== VANGL1 – Vang-like protein in Chlorocebus sabaeus [A0A0D9S656] ==

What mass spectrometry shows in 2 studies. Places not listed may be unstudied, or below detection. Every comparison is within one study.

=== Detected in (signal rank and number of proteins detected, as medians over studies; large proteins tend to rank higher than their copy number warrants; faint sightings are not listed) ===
• Vero E6 cells (Chlorocebus sabaeus with Severe acute respiratory syndrome coronavirus 2): #4000 of 6100 (1 study)
• Vero E6 cells: #4200 of 6100 (1 study)
• COS-7 cells: #5100 of 7900 (1 study)